Title: FLYWCH family member 2 (FLYWCH2), Chlorocebus sabaeus

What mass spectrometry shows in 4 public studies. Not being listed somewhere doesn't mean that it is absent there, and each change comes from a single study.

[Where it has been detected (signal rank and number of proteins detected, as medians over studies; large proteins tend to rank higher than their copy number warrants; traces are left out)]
- Vero E6 cells (Chlorocebus sabaeus with Severe acute respiratory syndrome coronavirus 2) | no. 2100 of 5300 (2 studies, 2100 to 2200)
- Vero E6 cells | no. 2400 of 5100 (2 studies, 2000 to 2800)
- COS-7 cells | no. 3600 of 7900 (1 study)